**TUBB Tubulin beta chain, Felis catus**

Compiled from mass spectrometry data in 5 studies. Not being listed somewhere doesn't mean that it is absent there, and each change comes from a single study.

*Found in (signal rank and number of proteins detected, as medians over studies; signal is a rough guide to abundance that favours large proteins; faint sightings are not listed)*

- oocytes [#50 of 3200 (1 study)]
- connective tissue [#47 of 1800 (1 study)]
- adipose tissue [#21 of 350 (1 study)]
- brain [#70 of 1300 (1 study)]
- skeletal muscle [#180 of 2100 (1 study)]
- blood serum [#370 of 1600 (1 study)]
- renal medulla [#790 of 2400 (1 study)]
- renal cortex [#890 of 2600 (1 study)]